Macaca fascicularis STXBP5 (Syntaxin binding protein 5)

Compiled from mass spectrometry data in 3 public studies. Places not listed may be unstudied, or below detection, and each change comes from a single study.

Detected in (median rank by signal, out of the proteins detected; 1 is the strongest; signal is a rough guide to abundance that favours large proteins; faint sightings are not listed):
• cerebral cortex	no. 1100 of 5300 (1 study)
• liver	no. 990 of 4300 (1 study)
• spinal cord	no. 1900 of 5200 (1 study)

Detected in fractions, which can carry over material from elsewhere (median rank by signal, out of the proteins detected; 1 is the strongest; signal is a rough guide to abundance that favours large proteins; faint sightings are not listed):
• cerebral cortex, synaptosomes	no. 1000 of 7900 (1 study)